**Compounds identified in raw pineapple (Ananas comosus) fruit ethanol extract by LC-MS/MS**

Raw pineapple fruit was extracted in ethanol following a standardized food metabolomics protocol and analysed by reversed-phase liquid chromatography coupled to high-resolution tandem mass spectrometry in positive ion mode. Compounds were named by matching fragment spectra to reference libraries, so only a small subset of the fruit's metabolites is named.

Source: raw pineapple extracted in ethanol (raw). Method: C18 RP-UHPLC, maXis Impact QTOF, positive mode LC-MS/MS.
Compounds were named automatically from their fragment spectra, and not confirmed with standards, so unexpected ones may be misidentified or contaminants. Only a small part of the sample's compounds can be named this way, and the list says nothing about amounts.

• Citric acid
• Diferuloylspermidine
• Phenylalanine
• Tryptophan
• Tyrosine
• Tyrosyl-Valine

Citric acid is one of the main organic acids behind the sourness of pineapple. Diferuloylspermidine is a polyamine conjugated to two ferulic acid units, a class of hydroxycinnamic acid amides found in many plants. A dipeptide, tyrosyl-valine, was also matched, which is consistent with protein breakdown in a fruit rich in the protease bromelain, although that origin was not tested.